**Canis lupus Uncharacterized protein (LOC609402)**

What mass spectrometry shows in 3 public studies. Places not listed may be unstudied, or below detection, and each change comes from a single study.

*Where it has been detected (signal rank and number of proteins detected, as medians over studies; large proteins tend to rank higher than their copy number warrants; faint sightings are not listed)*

- mammary tumor: no. 8 of 2000 (1 study)
- endothelial colony-forming cells: no. 2400 of 7200 (1 study)

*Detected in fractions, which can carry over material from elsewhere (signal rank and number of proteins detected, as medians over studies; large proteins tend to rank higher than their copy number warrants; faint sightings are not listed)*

- distal colon, mucus: no. 2 of 3600 (1 study)
- proximal colon, mucus: no. 2 of 3200 (1 study)
- cecum, mucus: no. 4 of 2700 (1 study)
- duodenum, mucus: no. 6 of 3300 (1 study)
- jejunum, mucus: no. 23 of 3500 (1 study)
- ileum, mucus: no. 35 of 3100 (1 study)